Putative NADH dehydrogenase/NAD(P)H nitroreductase Rmet_1009 (rutE) in Cupriavidus metallidurans

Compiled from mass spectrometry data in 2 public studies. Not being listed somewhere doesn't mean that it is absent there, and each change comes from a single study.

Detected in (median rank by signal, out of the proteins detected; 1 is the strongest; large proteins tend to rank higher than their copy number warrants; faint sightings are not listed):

* cultured cells  no. 670 of 2100 (2 studies, 490 to 860)

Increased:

* copper (24 h) vs untreated — Cupriavidus metallidurans CH34 cells in mineral water — 12-fold (n=3)
* copper (5 days) vs untreated — Cupriavidus metallidurans CH34 cells in mineral water — 5.4-fold (n=3)